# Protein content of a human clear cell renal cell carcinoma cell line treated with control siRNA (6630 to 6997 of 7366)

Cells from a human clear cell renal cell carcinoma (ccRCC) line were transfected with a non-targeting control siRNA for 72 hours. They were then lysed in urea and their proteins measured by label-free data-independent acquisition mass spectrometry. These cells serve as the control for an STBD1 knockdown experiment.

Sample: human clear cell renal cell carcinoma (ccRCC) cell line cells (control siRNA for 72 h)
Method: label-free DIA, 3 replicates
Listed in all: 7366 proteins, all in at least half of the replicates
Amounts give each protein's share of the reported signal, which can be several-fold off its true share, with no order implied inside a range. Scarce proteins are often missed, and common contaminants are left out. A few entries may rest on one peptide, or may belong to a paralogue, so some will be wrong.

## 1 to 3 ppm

| gene name | protein |
| --- | --- |
| ABHD4 | (Lyso)-N-acylphosphatidylethanolamine lipase |
| ACTG1 | Actin, cytoplasmic 2 |
| ADARB1 | Double-stranded RNA-specific editase 1 |
| AEN | Apoptosis-enhancing nuclease |
| AGGF1 | Angiogenic factor with G patch and FHA domains 1 |
| AGMAT | Guanidino acid hydrolase, mitochondrial |
| AKAP11 | A-kinase anchor protein 11 |
| AKIP1 | A-kinase-interacting protein 1 |
| AMMECR1L | AMMECR1-like protein |
| APEX2 | DNA-(apurinic or apyrimidinic site) endonuclease 2 |
| APH1A | Gamma-secretase subunit APH-1A |
| ARHGAP24 | Rho GTPase-activating protein 24 |
| ARHGEF40 | Rho guanine nucleotide exchange factor 40 |
| ARHGEF5 | Rho guanine nucleotide exchange factor 5 |
| ARL15 | ADP-ribosylation factor-like protein 15 |
| ARSL | Arylsulfatase L |
| ATP11B | Phospholipid-transporting ATPase IF |
| AZI2 | 5-azacytidine-induced protein 2 |
| B3GLCT | Beta-1,3-glucosyltransferase |
| B4GALT1 | Beta-1,4-galactosyltransferase 1 |
| B4GALT5 | Beta-1,4-galactosyltransferase 5 |
| B4GALT7 | Beta-1,4-galactosyltransferase 7 |
| BCDIN3D | RNA 5'-monophosphate methyltransferase |
| BDH2 | Dehydrogenase/reductase SDR family member 6 |
| BICRA | BRD4-interacting chromatin-remodeling complex-associated protein |
| BLTP2 | Bridge-like lipid transfer protein family member 2 |
| BLTP3B | Bridge-like lipid transfer protein family member 3B |
| BLZF1 | Golgin-45 |
| BMPR2 | Bone morphogenetic protein receptor type-2 |
| BPGM | Bisphosphoglycerate mutase |
| BRMS1 | Breast cancer metastasis-suppressor 1 |
| BRSK2 | Serine/threonine-protein kinase BRSK2 |
| BRWD1 | Bromodomain and WD repeat-containing protein 1 |
| BUB1 | Mitotic checkpoint serine/threonine-protein kinase BUB1 |
| C1GALT1C1 | C1GALT1-specific chaperone 1 |
| C3orf38 | Uncharacterized protein C3orf38 |
| C6orf132 | Uncharacterized protein C6orf132 |
| C6orf47 | Uncharacterized protein C6orf47 |
| C7orf25 | UPF0415 protein C7orf25 |
| CABIN1 | Calcineurin-binding protein cabin-1 |
| CACNB3 | Voltage-dependent L-type calcium channel subunit beta-3 |
| CALB2 | Calretinin |
| CAPN5 | Calpain-5 |
| CBLB | E3 ubiquitin-protein ligase CBL-B |
| CCBE1 | Collagen and calcium-binding EGF domain-containing protein 1 |
| CCDC174 | Coiled-coil domain-containing protein 174 |
| CCDC85C | Coiled-coil domain-containing protein 85C |
| CCNC | Cyclin-C |
| CCP110 | Centriolar coiled-coil protein of 110 kDa |
| CD99L2 | CD99 antigen-like protein 2 |
| CDC42SE1 | CDC42 small effector protein 1 |
| CDC45 | Cell division control protein 45 homolog |
| CDCA5 | Sororin |
| CDK2AP1 | Cyclin-dependent kinase 2-associated protein 1 |
| CDK5RAP2 | CDK5 regulatory subunit-associated protein 2 |
| CEP192 | Centrosomal protein of 192 kDa |
| CEP250 | Centrosome-associated protein CEP250 |
| CEP290 | Centrosomal protein of 290 kDa |
| CEP68 | Centrosomal protein of 68 kDa |
| CEP72 | Centrosomal protein of 72 kDa |
| CEP78 | Centrosomal protein of 78 kDa |
| CFI | Complement factor I |
| CHCHD10 | Coiled-coil-helix-coiled-coil-helix domain-containing protein 10, mitochondrial |
| CHST7 | Carbohydrate sulfotransferase 7 |
| CLDN12 | Claudin-12 |
| CLEC16A | Protein CLEC16A |
| CLIP4 | CAP-Gly domain-containing linker protein 4 |
| CLK1 | Dual specificity protein kinase CLK1 |
| CLSPN | Claspin |
| CLU | Clusterin |
| CNK3/IPCEF1/CNKSR3 | CNK3/IPCEF1 fusion protein |
| COMMD7 | COMM domain-containing protein 7 |
| COP1 | E3 ubiquitin-protein ligase COP1 |
| COQ5 | 2-methoxy-6-polyprenyl-1,4-benzoquinol methylase, mitochondrial |
| CPA4 | Carboxypeptidase A4 |
| CRADD | Death domain-containing protein CRADD |
| CREG1 | Protein CREG1 |
| CRTC3 | CREB-regulated transcription coactivator 3 |
| CTNNAL1 | Alpha-catulin |
| CUL7 | Cullin-7 |
| CYP2S1 | Cytochrome P450 2S1 |
| DDX60L | Probable ATP-dependent RNA helicase DDX60-like |
| DENND4A | C-myc promoter-binding protein |
| DENND5B | DENN domain-containing protein 5B |
| DGCR8 | Microprocessor complex subunit DGCR8 |
| DHRS13 | Dehydrogenase/reductase SDR family member 13 |
| DIS3L | DIS3-like exonuclease 1 |
| DMD | Dystrophin |
| DOLPP1 | Dolichyldiphosphatase 1 |
| DPP8 | Dipeptidyl peptidase 8 |
| DTL | Denticleless protein homolog |
| DUSP11 | RNA/RNP complex-1-interacting phosphatase |
| DUSP7 | Dual specificity protein phosphatase 7 |
| DYNC2LI1 | Cytoplasmic dynein 2 light intermediate chain 1 |
| EAF1 | ELL-associated factor 1 |
| ECHDC3 | Enoyl-CoA hydratase domain-containing protein 3, mitochondrial |
| EDRF1 | Erythroid differentiation-related factor 1 |
| EIF4EBP2 | Eukaryotic translation initiation factor 4E-binding protein 2 |
| ELF1 | ETS-related transcription factor Elf-1 |
| ELF2 | ETS-related transcription factor Elf-2 |
| ELP6 | Elongator complex protein 6 |
| EME1 | Structure-specific endonuclease subunit EME1 |
| EPHX2 | Bifunctional epoxide hydrolase 2 |
| ESPL1 | Separin |
| FAM199X | Protein FAM199X |
| FAM83D | Protein FAM83D |
| FARP2 | FERM, ARHGEF and pleckstrin domain-containing protein 2 |
| FBN2 | Fibrillin-2 |
| FBRS | Probable fibrosin-1 |
| FBXO17 | F-box only protein 17 |
| FBXO21 | F-box only protein 21 |
| FEM1B | Protein fem-1 homolog B |
| FGD4 | FYVE, RhoGEF and PH domain-containing protein 4 |
| FHIP1B | FHF complex subunit HOOK-interacting protein 1B |
| FIGNL1 | Fidgetin-like protein 1 |
| FNIP1 | Folliculin-interacting protein 1 |
| FOXO3 | Forkhead box protein O3 |
| FPGS | Folylpolyglutamate synthase, mitochondrial |
| GALNT6 | Polypeptide N-acetylgalactosaminyltransferase 6 |
| GBP1/GBP2 | Guanylate-binding protein 1 |
| GDPGP1 | GDP-D-glucose phosphorylase 1 |
| GMEB2 | Glucocorticoid modulatory element-binding protein 2 |
| GNG4 | Guanine nucleotide-binding protein G(I)/G(S)/G(O) subunit gamma-4 |
| GNG5 | Guanine nucleotide-binding protein G(I)/G(S)/G(O) subunit gamma-5 |
| GPRC5B | G-protein coupled receptor family C group 5 member B |
| GRAMD1B | Protein Aster-B |
| H6PD | GDH/6PGL endoplasmic bifunctional protein |
| HAUS1 | HAUS augmin-like complex subunit 1 |
| HAUS3 | HAUS augmin-like complex subunit 3 |
| HAUS7 | HAUS augmin-like complex subunit 7 |
| HDAC4 | Histone deacetylase 4 |
| HECW2 | E3 ubiquitin-protein ligase HECW2 |
| HFE | Hereditary hemochromatosis protein |
| HLA-DPA1 | HLA class II histocompatibility antigen, DP alpha 1 chain |
| HMG20B | SWI/SNF-related matrix-associated actin-dependent regulator of chromatin subfamily E member 1-related |
| HMGN2/HMGN3 | Non-histone chromosomal protein HMG-17 |
| HOOK1 | Protein Hook homolog 1 |
| HOOK2 | Protein Hook homolog 2 |
| IFNGR1 | Interferon gamma receptor 1 |
| IFT22 | Intraflagellar transport protein 22 homolog |
| IFT74 | Intraflagellar transport protein 74 homolog |
| ILRUN | Protein ILRUN |
| INIP | SOSS complex subunit C |
| IQSEC1 | IQ motif and SEC7 domain-containing protein 1 |
| ITFG1 | T-cell immunomodulatory protein |
| ITGA4 | Integrin alpha-4 |
| ITPKA | Inositol-trisphosphate 3-kinase A |
| JAK3 | Tyrosine-protein kinase JAK3 |
| JMY | Junction-mediating and -regulatory protein |
| KCTD2 | BTB/POZ domain-containing protein KCTD2 |
| KDM3A | Lysine-specific demethylase 3A |
| KHNYN | Protein KHNYN |
| KIF20B | Kinesin-like protein KIF20B |
| KLHDC2 | Kelch domain-containing protein 2 |
| KSR1 | Kinase suppressor of Ras 1 |
| LCMT2 | tRNA wybutosine-synthesizing protein 4 |
| LDLRAP1 | Low density lipoprotein receptor adapter protein 1 |
| LHPP | Phospholysine phosphohistidine inorganic pyrophosphate phosphatase |
| LIAS | Lipoyl synthase, mitochondrial |
| LIN37 | Protein lin-37 homolog |
| LMBR1 | Limb region 1 protein homolog |
| LRCH4 | Leucine-rich repeat and calponin homology domain-containing protein 4 |
| LRRC14 | Leucine-rich repeat-containing protein 14 |
| LRRC8A | Volume-regulated anion channel subunit LRRC8A |
| LRRC8E | Volume-regulated anion channel subunit LRRC8E |
| MAFG | Transcription factor MafG |
| MAGED4/MAGED1 | Melanoma-associated antigen D4 |
| MAP4K2 | Mitogen-activated protein kinase kinase kinase kinase 2 |
| MAPK13 | Mitogen-activated protein kinase 13 |
| MAPT | Microtubule-associated protein tau |
| MARCHF3 | E3 ubiquitin-protein ligase MARCHF3 |
| MATN2 | Matrilin-2 |
| MAU2 | MAU2 chromatid cohesion factor homolog |
| MCC | Colorectal mutant cancer protein |
| MCM10 | Protein MCM10 homolog |
| MCRIP2 | MAPK regulated corepressor interacting protein 2 |
| MDFIC | MyoD family inhibitor domain-containing protein |
| ME3 | NADP-dependent malic enzyme, mitochondrial |
| MED13 | Mediator of RNA polymerase II transcription subunit 13 |
| MED13L | Mediator of RNA polymerase II transcription subunit 13-like |
| MED26 | Mediator of RNA polymerase II transcription subunit 26 |
| MED27 | Mediator of RNA polymerase II transcription subunit 27 |
| MED28 | Mediator of RNA polymerase II transcription subunit 28 |
| MED31 | Mediator of RNA polymerase II transcription subunit 31 |
| MED6 | Mediator of RNA polymerase II transcription subunit 6 |
| METTL15 | 12S rRNA N(4)-cytidine methyltransferase METTL15 |
| METTL21A | Protein N-lysine methyltransferase METTL21A |
| MEX3D | RNA-binding protein MEX3D |
| MGRN1 | E3 ubiquitin-protein ligase MGRN1 |
| MIER3 | Mesoderm induction early response protein 3 |
| MINDY2 | Ubiquitin carboxyl-terminal hydrolase MINDY-2 |
| MLLT3 | Protein AF-9 |
| MLYCD | Malonyl-CoA decarboxylase, mitochondrial |
| MND1 | Meiotic nuclear division protein 1 homolog |
| MNT | Max-binding protein MNT |
| MPLKIP | M-phase-specific PLK1-interacting protein |
| MRC2 | C-type mannose receptor 2 |
| MREG | Melanoregulin |
| MRM2 | rRNA methyltransferase 2, mitochondrial |
| MROH1 | Maestro heat-like repeat-containing protein family member 1 |
| MRTFA | Myocardin-related transcription factor A |
| MRTFB | Myocardin-related transcription factor B |
| MTMR12 | Myotubularin-related protein 12 |
| MTO1 | 5-taurinomethyluridine-[tRNA] synthase subunit MTO1, mitochondrial |
| MXRA7 | Matrix-remodeling-associated protein 7 |
| MYH1 | Myosin-1 |
| NAA80 | N-alpha-acetyltransferase 80 |
| NANP | N-acylneuraminate-9-phosphatase |
| NARF | Nuclear prelamin A recognition factor |
| NCAM1 | Neural cell adhesion molecule 1 |
| NCAPG2 | Condensin-2 complex subunit G2 |
| NCAPH2 | Condensin-2 complex subunit H2 |
| NCOA2 | Nuclear receptor coactivator 2 |
| NEURL4 | Neuralized-like protein 4 |
| NFIA | Nuclear factor 1 A-type |
| NFIL3 | Nuclear factor interleukin-3-regulated protein |
| NHSL1 | NHS-like protein 1 |
| NLRP1 | NACHT, LRR and PYD domains-containing protein 1 |
| NR2C1 | Nuclear receptor subfamily 2 group C member 1 |
| NRDE2 | Nuclear exosome regulator NRDE2 |
| NUFIP1 | FMR1-interacting protein NUFIP1 |
| NUS1 | Dehydrodolichyl diphosphate synthase complex subunit NUS1 |
| NXT1 | NTF2-related export protein 1 |
| ODC1 | Ornithine decarboxylase |
| ORC6 | Origin recognition complex subunit 6 |
| OSBPL2 | Oxysterol-binding protein-related protein 2 |
| OSMR | Oncostatin-M-specific receptor subunit beta |
| OTUD3 | OTU domain-containing protein 3 |
| OTUD7B | OTU domain-containing protein 7B |
| PABIR2 | PABIR family member 2 |
| PALM | Paralemmin-1 |
| PAQR7 | Membrane progestin receptor alpha |
| PATJ | InaD-like protein |
| PCBP4 | Poly(rC)-binding protein 4 |
| PDP2 | [Pyruvate dehydrogenase [acetyl-transferring]]-phosphatase 2, mitochondrial |
| PEAK1 | Inactive tyrosine-protein kinase PEAK1 |
| PHLDA3 | Pleckstrin homology-like domain family A member 3 |
| PI4K2B | Phosphatidylinositol 4-kinase type 2-beta |
| PIGB/COPG2 | GPI alpha-1,2-mannosyltransferase 3 |
| PIGH | Phosphatidylinositol N-acetylglucosaminyltransferase subunit H |
| PIK3CA | Phosphatidylinositol 4,5-bisphosphate 3-kinase catalytic subunit alpha isoform |
| PKN3 | Serine/threonine-protein kinase N3 |
| PKNOX1 | Homeobox protein PKNOX1 |
| PLD2 | Phospholipase D2 |
| PLEKHH3 | Pleckstrin homology domain-containing family H member 3 |
| PNKD | Probable thioesterase PNKD |
| PNMA1 | Paraneoplastic antigen Ma1 |
| PNPLA2 | Patatin-like phospholipase domain-containing protein 2 |
| PPFIA3/PPFIA1 | Liprin-alpha-3 |
| PPFIBP2 | Liprin-beta-2 |
| PRAG1 | Inactive tyrosine-protein kinase PRAG1 |
| PRKACB | cAMP-dependent protein kinase catalytic subunit beta |
| PRKAR1B | cAMP-dependent protein kinase type I-beta regulatory subunit |
| PRR12 | Proline-rich protein 12 |
| PSRC1 | Proline/serine-rich coiled-coil protein 1 |
| PTGES | Prostaglandin E synthase |
| PTP4A1 | Protein tyrosine phosphatase type IVA 1 |
| PTPN18 | Tyrosine-protein phosphatase non-receptor type 18 |
| PTPN3 | Tyrosine-protein phosphatase non-receptor type 3 |
| PUS7L | Pseudouridylate synthase PUS7L |
| PYROXD1 | Pyridine nucleotide-disulfide oxidoreductase domain-containing protein 1 |
| PYURF | Protein preY, mitochondrial |
| RAD54B | DNA repair and recombination protein RAD54B |
| RAD9A | Cell cycle checkpoint control protein RAD9A |
| RALGAPA1 | Ral GTPase-activating protein subunit alpha-1 |
| RALGPS2 | Ras-specific guanine nucleotide-releasing factor RalGPS2 |
| RC3H1 | Roquin-1 |
| RECQL4 | ATP-dependent DNA helicase Q4 |
| RGP1 | RAB6A-GEF complex partner protein 2 |
| RNF130 | E3 ubiquitin-protein ligase RNF130 |
| RNF5 | E3 ubiquitin-protein ligase RNF5 |
| RNFT1 | E3 ubiquitin-protein ligase RNFT1 |
| ROR2 | Tyrosine-protein kinase transmembrane receptor ROR2 |
| RSBN1L | Lysine-specific demethylase RSBN1L |
| RSPH3 | Radial spoke head protein 3 homolog |
| SACS | Sacsin |
| SBF2 | Myotubularin-related protein 13 |
| SCYL3 | Protein-associating with the carboxyl-terminal domain of ezrin |
| SDC4 | Syndecan-4 |
| SEPTIN4 | Septin-4 |
| SERGEF | Secretion-regulating guanine nucleotide exchange factor |
| SGMS1 | Phosphatidylcholine:ceramide cholinephosphotransferase 1 |
| SHANK3 | SH3 and multiple ankyrin repeat domains protein 3 |
| SHROOM1 | Protein Shroom1 |
| SIDT2 | SID1 transmembrane family member 2 |
| SLC25A14 | Brain mitochondrial carrier protein 1 |
| SLC25A51 | Mitochondrial nicotinamide adenine dinucleotide transporter SLC25A51 |
| SLC35E4 | Solute carrier family 35 member E4 |
| SLC35F2 | Solute carrier family 35 member F2 |
| SLC6A9 | Sodium- and chloride-dependent glycine transporter 1 |
| SMG5 | Nonsense-mediated mRNA decay factor SMG5 |
| SMG7 | Nonsense-mediated mRNA decay factor SMG7 |
| SMPDL3B | Acid sphingomyelinase-like phosphodiesterase 3b |
| SNAP47 | Synaptosomal-associated protein 47 |
| SPHK1 | Sphingosine kinase 1 |
| SREK1IP1 | Protein SREK1IP1 |
| SSH2 | Protein phosphatase Slingshot homolog 2 |
| SSR2 | Translocon-associated protein subunit beta |
| ST3GAL4 | CMP-N-acetylneuraminate-beta-galactosamide-alpha-2,3-sialyltransferase 4 |
| STOML1 | Stomatin-like protein 1 |
| SYNM | Synemin |
| TAFAZZIN | Tafazzin |
| TANK | TRAF family member-associated NF-kappa-B activator |
| TAPT1 | Transmembrane anterior posterior transformation protein 1 homolog |
| TBC1D8B | TBC1 domain family member 8B |
| TBCK | TBC domain-containing protein kinase-like protein |
| TBPL1 | TATA box-binding protein-like 1 |
| TCEAL8 | Transcription elongation factor A protein-like 8 |
| TDG | G/T mismatch-specific thymine DNA glycosylase |
| TECPR1 | Tectonin beta-propeller repeat-containing protein 1 |
| TEP1 | Telomerase protein component 1 |
| TFAP4 | Transcription factor AP-4 |
| THAP12 | 52 kDa repressor of the inhibitor of the protein kinase |
| THAP4 | Peroxynitrite isomerase THAP4 |
| TINF2 | TERF1-interacting nuclear factor 2 |
| TLCD4 | TLC domain-containing protein 4 |
| TLK1 | Serine/threonine-protein kinase tousled-like 1 |
| TMEM120B | Transmembrane protein 120B |
| TMEM164 | Transmembrane protein 164 |
| TMEM219 | Insulin-like growth factor-binding protein 3 receptor |
| TMEM248 | Transmembrane protein 248 |
| TMEM38B | Trimeric intracellular cation channel type B |
| TMSB15A/TMSB15B | Thymosin beta-15A |
| TNFAIP1 | BTB/POZ domain-containing adapter for CUL3-mediated RhoA degradation protein 2 |
| TNFRSF10C | Tumor necrosis factor receptor superfamily member 10C |
| TPST2 | Protein-tyrosine sulfotransferase 2 |
| TRAF7 | E3 ubiquitin-protein ligase TRAF7 |
| TRIM37 | E3 ubiquitin-protein ligase TRIM37 |
| TRMT2B | tRNA (uracil-5-)-methyltransferase homolog B |
| TRPC4AP | Short transient receptor potential channel 4-associated protein |
| TSEN2 | tRNA-splicing endonuclease subunit Sen2 |
| TSPAN9 | Tetraspanin-9 |
| TSPYL2 | Testis-specific Y-encoded-like protein 2 |
| TTPAL | Alpha-tocopherol transfer protein-like |
| TULP3 | Tubby-related protein 3 |
| TYW1 | S-adenosyl-L-methionine-dependent tRNA 4-demethylwyosine synthase TYW1 |
| TYW3 | tRNA wybutosine-synthesizing protein 3 homolog |
| UBE2E2 | Ubiquitin-conjugating enzyme E2 E2 |
| UBE2F | NEDD8-conjugating enzyme UBE2F |
| UBE3B | Ubiquitin-protein ligase E3B |
| UMAD1 | UBAP1-MVB12-associated (UMA)-domain containing protein 1 |
| UPF3A | Regulator of nonsense transcripts 3A |
| USP40 | Ubiquitin carboxyl-terminal hydrolase 40 |
| VPS13A | Intermembrane lipid transfer protein VPS13A |
| VPS13B | Intermembrane lipid transfer protein VPS13B |
| WDR19 | WD repeat-containing protein 19 |
| WDR47 | WD repeat-containing protein 47 |
| WDR73 | Integrator complex assembly factor WDR73 |
| WDR89 | WD repeat-containing protein 89 |
| WDR91 | WD repeat-containing protein 91 |
| WEE1 | Wee1-like protein kinase |
| WWC3 | Protein WWC3 |
| XPR1 | Solute carrier family 53 member 1 |
| YAF2 | YY1-associated factor 2 |
| YY2/YY1 | Transcription factor YY2 |
| ZBTB20 | Zinc finger and BTB domain-containing protein 20 |
| ZC3H10 | Zinc finger CCCH domain-containing protein 10 |
| ZCCHC3 | Zinc finger CCHC domain-containing protein 3 |
| ZFAND2B | AN1-type zinc finger protein 2B |
| ZFAND3 | AN1-type zinc finger protein 3 |
| ZHX3 | Zinc fingers and homeoboxes protein 3 |
| ZMAT3 | Zinc finger matrin-type protein 3 |
| ZMYM3 | Zinc finger MYM-type protein 3 |
| ZNF131 | Zinc finger protein 131 |
| ZNF316 | Zinc finger protein 316 |
| ZNF644 | Zinc finger protein 644 |
| ZNF654 | Zinc finger protein 654 |
| ZZZ3 | ZZ-type zinc finger-containing protein 3 |